Title: deoB, Phosphopentomutase, Yersinia pestis [Q8ZIQ3]

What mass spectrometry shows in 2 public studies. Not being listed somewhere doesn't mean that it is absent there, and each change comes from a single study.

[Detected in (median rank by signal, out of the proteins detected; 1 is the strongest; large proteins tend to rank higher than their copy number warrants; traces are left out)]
- cultured cells  rank 610 of 1600 (1 study)
- flea proventriculus (Yersinia pestis with Xenopsylla cheopis)  rank 840 of 1300 (1 study)

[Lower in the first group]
- Yersinia pestis KIM10+ grown in LB broth at 37 °C to mid-exponential phase | hdfR deletion vs wild type, grown at 37 °C | 1.9× (n=5)